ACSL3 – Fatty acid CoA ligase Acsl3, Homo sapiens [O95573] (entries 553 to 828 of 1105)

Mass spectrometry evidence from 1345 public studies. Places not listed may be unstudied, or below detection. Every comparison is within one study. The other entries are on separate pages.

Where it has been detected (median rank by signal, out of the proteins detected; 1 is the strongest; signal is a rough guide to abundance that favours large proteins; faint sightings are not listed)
adrenal medulla [#1000 of 2400 (1 study)]
KM12SM cells [#1700 of 6700 (1 study)]
endometrial organoids [#690 of 1100 (1 study)]
HK-2 cells [#1500 of 4600 (2 studies, 650 to 2300)]
subcutaneous adipose tissue [#1300 of 3900 (3 studies, 880 to 2200)]
podocytes [#1100 of 2700 (2 studies, 860 to 1400)]
frontal cortex [#1300 of 3900 (4 studies, 880 to 2400)]
KM12C cells [#1800 of 6800 (1 study)]
parietal cortex [#1300 of 3700 (1 study)]
stem cell-derived cardiomyocyte aggregates [#1400 of 4000 (1 study)]
WPMY-1 cells [#1200 of 3100 (1 study)]
endometrial stromal cells [#780 of 1300 (1 study)]
SUIT-2 cells [#1000 of 2300 (2 studies, 980 to 1100)]
OCI-AML2 cells [#1600 of 5200 (2 studies, 1300 to 1900)]
C1R cells [#1000 of 2200 (1 study)]
left ventricle myocardium [#1100 of 2700 (1 study)]
dentate gyrus [#1500 of 4900 (1 study)]
HMEC-1 cells [#1300 of 3300 (1 study)]
U937 cells [#1600 of 5400 (6 studies, 1200 to 2500)]
visceral adipose tissue [#1100 of 2400 (2 studies, 910 to 1200)]
kidney cortex [#1700 of 6200 (1 study)]
pancreatic tumor epithelium [#1300 of 3200 (1 study)]
pelvis [#1600 of 5400 (1 study)]
lung [#1400 of 4000 (8 studies, middle half 950 to 1600)]
testis [#1700 of 5700 (1 study)]
H292 cells [#910 of 1700 (1 study)]
osteoblasts [#1900 of 7100 (1 study)]
UMRC-2 cells [#1100 of 2400 (1 study)]
liver [#1500 of 4700 (21 studies, middle half 1400 to 1900)]
jejunal enterocytes [#1800 of 6200 (1 study)]
WI-38 cells [#1100 of 2500 (1 study)]
ACH-3P cells [#1100 of 2600 (1 study)]
UT-7 cells [#1700 of 5900 (1 study)]
brainstem organoids [#1200 of 3000 (1 study)]
right ventricle myocardium [#1200 of 2600 (1 study)]
BT-20 cells [#1800 of 6000 (2 studies, 1700 to 1800)]
A1847 cells [#1500 of 4400 (1 study)]
carotid atherosclerotic plaque [#1500 of 4400 (1 study)]
cardiac organoids [#1700 of 5200 (2 studies, 1300 to 2000)]
substantia nigra [#1600 of 5000 (2 studies, 1000 to 2200)]
NB1 cells [#2100 of 8300 (2 studies, 1600 to 2600)]
skeletal muscle fibers [#1000 of 2000 (5 studies, 770 to 1300)]
colorectal tumor [#1500 of 4000 (5 studies, 1000 to 1700)]
osteosarcoma cells [#1900 of 7100 (1 study)]
RPTEC/TERT1 cells [#1300 of 3300 (2 studies, 1300 to 1400)]
RCC4 cells [#1900 of 6300 (1 study)]
hESC-derived organoids [#2000 of 7200 (1 study)]
MCF-7 cells [#1600 of 4600 (28 studies, middle half 1100 to 2100)]
SW620 cells [#1900 of 6500 (5 studies, 800 to 2400)]
PLB-985 cells [#1800 of 5900 (1 study)]
RPE1 cells [#1500 of 3800 (4 studies, 1000 to 2100)]
endothelial colony forming cells [#2200 of 8300 (1 study)]
primary hepatocytes [#1800 of 5400 (2 studies, 1700 to 1800)]
maternal-fetal contact region [#830 of 1200 (1 study)]
iPSC-derived astrocytes (Homo sapiens with JC polyomavirus) [#2100 of 7600 (1 study)]
skull [#1600 of 4200 (2 studies, 1500 to 1700)]
high-grade glioma [#1400 of 3500 (2 studies, 1200 to 1700)]
colon [#1600 of 4400 (6 studies, 780 to 3300)]
metastatic tumor [#1100 of 2100 (1 study)]
HSB-2 cells [#1400 of 3300 (1 study)]
OCI-Ly1 cells [#2100 of 7900 (1 study)]
ascending colon [#1200 of 2300 (1 study)]
bone marrow mesenchymal progenitor cells [#1400 of 3500 (1 study)]
monocytes [#1300 of 2800 (1 study)]
SiHa cells (Homo sapiens with Human papillomavirus type 16) [#1500 of 3900 (1 study)]
OPM-2 cells [#2200 of 8100 (1 study)]
KG-1a cells [#1900 of 6000 (1 study)]
oral squamous cell carcinoma [#1600 of 4600 (1 study)]
glioblastoma tumor [#1400 of 3100 (1 study)]
HCC1937 cells [#1600 of 4100 (1 study)]
perirhinal cortex [#1700 of 4900 (1 study)]
entorhinal cortex [#1700 of 4800 (1 study)]
pancreatic ductal adenocarcinoma xenograft (Homo sapiens with Mus musculus) [#1300 of 2800 (1 study)]
medulloblastoma [#2200 of 7700 (2 studies, 2000 to 2300)]
pancreas [#1900 of 6200 (3 studies, 420 to 2100)]
placenta [#1200 of 2500 (1 study)]
pluripotent stem cell-derived neurons [#1600 of 4100 (1 study)]
hepatocytes [#1500 of 3500 (7 studies, 980 to 2300)]
monocytes (Homo sapiens with Zika virus) [#1300 of 2800 (1 study)]
blood neutrophils [#1600 of 3900 (8 studies, middle half 1400 to 1800)]
breast tumor [#1600 of 4100 (7 studies, 1100 to 2000)]
platelets [#1500 of 3500 (3 studies, 1200 to 1900)]
bone marrow plasma cells [#1800 of 4900 (2 studies, 1200 to 2400)]
hepatic progenitor cells [#1500 of 3400 (1 study)]
left ventricle [#1800 of 5000 (5 studies, 1200 to 2400)]
RS4;11 cells [#1900 of 5800 (1 study)]
HepaRG cells [#1200 of 2200 (3 studies, 1100 to 1300)]
meninges [#1300 of 2800 (2 studies, 1300 to 1400)]
SUP-T1 cells [#1300 of 2700 (2 studies, 1100 to 1500)]
pancreatic islets [#2000 of 5800 (2 studies, 1600 to 2300)]
MM.1S cells [#1900 of 5600 (8 studies, middle half 1300 to 2100)]
exocrine pancreas parenchyma [#2000 of 5900 (1 study)]
motor cortex [#1400 of 3000 (1 study)]
medulloblastoma tumor [#2400 of 8300 (1 study)]
CD34+ bone marrow cells [#1700 of 4100 (1 study)]
OCI-AML5 cells [#2000 of 5900 (1 study)]
LN-18 cells [#1200 of 2300 (1 study)]
pancreatic duct-like organoids [#1900 of 5200 (2 studies, 1800 to 1900)]
MM6 cells [#2000 of 5900 (1 study)]
jejunal mucosa [#2100 of 6400 (1 study)]
lymphoblastoid cells [#1600 of 3600 (2 studies, 1200 to 1900)]
olfactory mucosa [#1500 of 3300 (1 study)]
Mono-Mac-6 cells [#2000 of 6000 (1 study)]
skin mast cells [#1400 of 2900 (1 study)]
embryoid bodies [#2300 of 7200 (1 study)]
JJN-3 cells [#2500 of 8400 (1 study)]
interventricular septum [#2000 of 5400 (1 study)]
exocrine pancreas [#2100 of 5800 (2 studies, 1700 to 2400)]
head and neck squamous cell carcinoma tumor [#2600 of 9200 (1 study)]
left atrium [#2000 of 5300 (1 study)]
MOLT-16 cells [#1600 of 3400 (1 study)]
hepatocyte-like cells [#1600 of 3300 (1 study)]
TEX cells [#2300 of 6800 (1 study)]
dental pulp stem cells [#1800 of 4400 (1 study)]
VL-17A cells [#2200 of 6100 (1 study)]
SKM-1 cells [#2100 of 6000 (1 study)]
femoral artery [#1700 of 3600 (1 study)]
PL45 cells [#1400 of 2500 (1 study)]
thyroid gland [#1800 of 4100 (2 studies, 1700 to 1900)]
Purkinje cells [#1600 of 3400 (1 study)]
SIG-M5 cells [#2100 of 5800 (1 study)]
AML blasts [#2100 of 5800 (2 studies, 1500 to 2800)]
chronic lymphocytic leukemia cells [#1800 of 3800 (3 studies, 1400 to 1800)]
hepatocyte spheroids [#1600 of 3200 (3 studies, 1400 to 1700)]
kidney [#1900 of 4500 (3 studies, 1700 to 2700)]
cerebellum [#1700 of 3700 (5 studies, 960 to 2100)]
KGN cells [#1800 of 4100 (3 studies, 1100 to 2100)]
tumor [#2300 of 6200 (1 study)]
HCT-15 cells [#2200 of 5900 (2 studies, 1100 to 3300)]
hippocampus [#1900 of 4200 (3 studies, 1500 to 2700)]
right atrium [#2100 of 5200 (2 studies, 2000 to 2200)]
imBMEP-A cells [#1700 of 3500 (1 study)]
heart [#1900 of 4200 (3 studies, 1600 to 2000)]
neural stem cell spheroids [#1500 of 2600 (1 study)]
air-liquid interface bronchial epithelial cultures (Homo sapiens with Rhinovirus C) [#1300 of 1900 (1 study)]
SK-N-SH cells [#1700 of 3300 (1 study)]
CD34+ hematopoietic stem/progenitor cells [#2400 of 7000 (1 study)]
Huh7 xenograft tumor (Homo sapiens with Mus musculus) [#1900 of 4400 (1 study)]
SK-N-SH cells (Homo sapiens with West Nile virus) [#1700 of 3200 (1 study)]
kidney tubulointerstitium [#2400 of 6800 (1 study)]
HD-MB03 cells [#1900 of 4300 (2 studies, 1700 to 2100)]
gingival crevicular fluid (Homo sapiens with microbial community) [#1500 of 2500 (1 study)]
LNCaP-abl cells [#1300 of 1900 (1 study)]
THP-1 cells (Homo sapiens with Mycobacterium marinum) [#1600 of 3100 (1 study)]
brown adipocytes [#1600 of 3100 (1 study)]
colon mucosa [#1800 of 3700 (4 studies, 1100 to 1900)]
T2 cells [#2000 of 4700 (1 study)]
Kasumi-1 cells [#2200 of 5200 (2 studies, 1600 to 2700)]
prostate [#1500 of 2500 (3 studies, 730 to 1600)]
SK-N-SH cells (Homo sapiens with Japanese encephalitis virus) [#1700 of 3200 (1 study)]
tumor-associated macrophages [#2100 of 4700 (2 studies, 980 to 3200)]
synovial membrane [#2500 of 7000 (1 study)]
HCA2 fibroblasts [#1400 of 2000 (1 study)]
urinary bladder [#2100 of 4600 (1 study)]
meningioma [#1400 of 2100 (1 study)]
epithelial cells [#1600 of 2900 (1 study)]
honeycomb cyst airway [#1800 of 3500 (1 study)]
fibroblastic foci [#1600 of 2700 (1 study)]
pancreatic stroma [#2300 of 5300 (1 study)]
brainstem [#2000 of 4000 (1 study)]
AML cells [#2400 of 6000 (3 studies, 1500 to 2600)]
H1975 cells [#1700 of 3000 (1 study)]
endometrium [#2000 of 4000 (1 study)]
IMR-32 cells [#1800 of 3200 (1 study)]
pancreatic β-like cell spheroids [#1500 of 2400 (1 study)]
PL-21 cells [#2400 of 5700 (1 study)]
triple-negative breast cancer cells [#1500 of 2300 (1 study)]
frontal lobe [#1700 of 3000 (1 study)]
myocardium [#1700 of 2800 (1 study)]
SW48 cells [#1800 of 3400 (1 study)]
transplanted colon organoids [#2200 of 4700 (1 study)]
EOL-1 cells [#2400 of 5900 (1 study)]
AMO-1 cells [#2000 of 3900 (2 studies, 1300 to 2700)]
leukemic stem/progenitor cells [#2800 of 7800 (1 study)]
Ramos cells [#2400 of 5500 (4 studies, 1500 to 2700)]
skin [#2100 of 4100 (4 studies, 1300 to 2300)]
olfactory bulb [#1800 of 3000 (2 studies, 1700 to 1900)]
SD-1 cells [#2500 of 5700 (1 study)]
thyroid [#1500 of 2200 (1 study)]
peripheral blood leukocytes [#2100 of 4100 (1 study)]
CA1 region of hippocampus [#2400 of 5300 (1 study)]
ovarian carcinoma [#2200 of 4400 (1 study)]
adipose tissue mast cells [#1800 of 3000 (1 study)]
ileum [#2000 of 3500 (1 study)]
mobilized peripheral blood CD34+ cells [#3000 of 8300 (1 study)]
HK-2 cells (Homo sapiens with Severe acute respiratory syndrome coronavirus 2) [#2200 of 4300 (1 study)]
mesangial cells [#2800 of 6800 (1 study)]
adipose-derived stem cells [#1900 of 3100 (1 study)]
memory T cells [#2500 of 5500 (1 study)]
right atrial appendage [#2100 of 3900 (1 study)]
brain organoids (Homo sapiens with Oropouche virus) [#2500 of 5200 (1 study)]
SeAx cells [#2000 of 3500 (1 study)]
middle temporal gyrus [#2000 of 3200 (1 study)]
kidney organoids [#2100 of 3800 (2 studies, 2100 to 2200)]
neutrophils [#2400 of 5000 (1 study)]
MUTZ-3 cells [#2300 of 4200 (1 study)]
ALL-SIL cells [#2000 of 3300 (1 study)]
aortic valve [#2200 of 3800 (1 study)]
OCI-AML3 cells [#2300 of 4300 (3 studies, 2200 to 2800)]
sensorimotor cortex [#2000 of 3200 (1 study)]
T cells [#2300 of 4200 (6 studies, 1200 to 2900)]
naive T cells [#2600 of 5400 (1 study)]
mitral valve [#1900 of 3000 (1 study)]
paraganglioma [#2100 of 3500 (1 study)]
teratoma [#2100 of 3400 (1 study)]
BeWo b30 cells [#2300 of 4000 (1 study)]
temporal artery [#2400 of 4200 (1 study)]
LP-1 cells [#3400 of 8100 (1 study)]
choroid plexus organoids [#3000 of 6300 (1 study)]
iPSC-derived retinal pigment epithelium [#3300 of 7600 (1 study)]
bronchoalveolar lavage fluid [#2600 of 4600 (1 study)]
ME-1 cells [#2900 of 5800 (1 study)]
occipital artery [#2500 of 4200 (1 study)]
hematopoietic stem cells [#2300 of 3500 (1 study)]
rectal cancer [#2400 of 4000 (1 study)]
Burkitt lymphoma tumor [#2800 of 4900 (1 study)]
A431/CCKBR cells [#2400 of 3500 (1 study)]
stem cell-derived islets [#2800 of 4700 (1 study)]
colorectal adenoma [#3300 of 6300 (2 studies, 2900 to 3800)]
CD4+CCR6+ T cells [#3000 of 5000 (1 study)]
Flp-In 293 cells [#3700 of 7700 (1 study)]
tonsil [#3500 of 5000 (1 study)]
Merkel cell carcinoma xenograft tumor (Homo sapiens with Mus musculus) [#5800 of 11000 (1 study)]

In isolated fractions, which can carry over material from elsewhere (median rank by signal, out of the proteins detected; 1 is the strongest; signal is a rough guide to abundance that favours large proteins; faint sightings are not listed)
myoblasts, membranes [#15 of 3000 (1 study)]
SUM159PT cells, lipid droplets [#9 of 620 (1 study)]
THP-1 macrophages, lipid droplets [#15 of 1600 (1 study)]
PNT2 cells, membranes [#54 of 3000 (1 study)]
HEK293T cells, REEP5-positive ER membrane vesicles [#76 of 3700 (1 study)]
HT-1197 cells, amyloid fraction [#60 of 1500 (1 study)]
rhabdomyosarcoma cells, membranes [#110 of 4500 (1 study)]
HepG2 cells, mitochondria [#65 of 1700 (1 study)]
MRC-5 cells, membranes [#85 of 2800 (1 study)]
SK-BR-3 cells, membranes [#91 of 2500 (1 study)]
lung adenocarcinoma cell lines, membranes [#91 of 2200 (1 study)]
pancreatic stellate cells, cell surface [#90 of 1800 (1 study)]
Caco-2 cells, membranes [#120 of 2600 (1 study)]
A549 cells, early endosomes (Homo sapiens with Influenza A virus) [#220 of 7400 (1 study)]
PANC-1 cells, cell surface [#100 of 1400 (1 study)]
fibroblasts, organelles (Homo sapiens with Murine respirovirus) [#230 of 6700 (1 study)]
Huh7 cells, cytoplasm [#220 of 5700 (1 study)]
A549 cells, late endosomes (Homo sapiens with Influenza A virus) [#260 of 7200 (1 study)]
K562 cells, mitochondria insoluble fraction [#160 of 2700 (1 study)]
MIA PaCa-2 cells, cell surface [#120 of 1300 (1 study)]
retinal pigment epithelium, mitochondria-enriched fraction [#210 of 4100 (1 study)]
fibroblasts, organelles [#280 of 6700 (1 study)]
K562 cells, mitochondria [#200 of 3100 (1 study)]
SK-N-BE(2)-C cells, plasma membrane [#260 of 4900 (1 study)]
adipocytes, mitochondria [#170 of 2000 (1 study)]
naive pluripotent stem cells, chromatin [#290 of 5600 (1 study)]
pancreatic cancer cell lines, cell surface [#230 of 3600 (1 study)]
SHEP21N cells, membranes [#220 of 3200 (1 study)]
N/TERT keratinocytes, cell surface [#220 of 2800 (1 study)]
NB-EBC1 cells, plasma membrane [#300 of 5000 (1 study)]
RT4 cells, amyloid fraction [#160 of 1300 (1 study)]
SK-N-AS cells, plasma membrane [#300 of 4400 (1 study)]
fibroblasts, nucleus (Homo sapiens with Murine respirovirus) [#380 of 6600 (1 study)]
HEK293T cells, microsomes [#380 of 6400 (1 study)]
HEK293T cells, SEC61b-positive ER membrane vesicles [#200 of 1700 (1 study)]
U2OS cells, mitochondria [#230 of 2100 (1 study)]
pancreatic cancer cell lines, nucleus [#260 of 2800 (1 study)]
NLF cells, plasma membrane [#330 of 4300 (1 study)]
MCF-12F cells, mitochondria [#230 of 2100 (1 study)]
MDA-MB-231 cells, mitochondria [#230 of 2100 (1 study)]
HCT116 cells, membranes [#290 of 3100 (2 studies, 180 to 390)]
virions (Zaire ebolavirus with Homo sapiens) [#300 of 3300 (1 study)]
metastatic melanoma tissue, extracellular vesicles [#430 of 6000 (1 study)]
fibroblasts, nucleus [#450 of 6600 (1 study)]
iPSC-derived cortical neurons, insoluble fraction [#310 of 3200 (1 study)]
brain microvessels, microvessels [#240 of 1600 (1 study)]
HCT116 cells, mitochondria [#310 of 2700 (1 study)]
HEK293 cells, exported nanoparticle-condensate complexes [#300 of 2500 (1 study)]
K562 cells, mitochondria soluble fraction [#280 of 2200 (1 study)]
trophectoderm stem cells, nanovesicles [#280 of 2100 (1 study)]
PC-3 cells, membranes [#420 of 4600 (1 study)]
HEK293 cells, mitochondria [#350 of 3100 (6 studies, 330 to 610)]
NCCIT cells, membranes [#380 of 3400 (1 study)]